Cannabidiol at 2.5 µg/mL versus vehicle in C6 rat glioma cells

C6 is a glioma cell line derived from rat brain and is widely used as a model of glial brain tumours. The cells were exposed to cannabidiol, the main non-psychoactive cannabinoid of Cannabis sativa, at a concentration chosen to be sublethal, or to the DMSO vehicle alone. Cannabidiol has no single defined receptor target and is reported to affect mitochondrial function, endoplasmic reticulum stress and cell migration in tumour cells.

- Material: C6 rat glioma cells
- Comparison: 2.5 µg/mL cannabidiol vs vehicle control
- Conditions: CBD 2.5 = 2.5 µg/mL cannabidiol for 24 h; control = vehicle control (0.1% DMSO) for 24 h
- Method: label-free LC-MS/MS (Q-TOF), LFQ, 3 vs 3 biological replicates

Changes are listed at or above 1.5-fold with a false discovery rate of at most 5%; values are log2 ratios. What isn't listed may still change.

Of 23 proteins tested, none was higher and 1 lower in “CBD 2.5” than in “control”.

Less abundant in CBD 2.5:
gene,accession,protein,log2 ratio
Hspa8,P63018,Heat shock cognate 71 kDa protein,-0.8

Hspa8, the constitutively expressed cytosolic Hsp70 chaperone that folds new proteins and helps clear damaged ones, was lower with cannabidiol. The proteome measured here is shallow, about a hundred proteins, so only abundant proteins could be assessed and a lack of change elsewhere says little.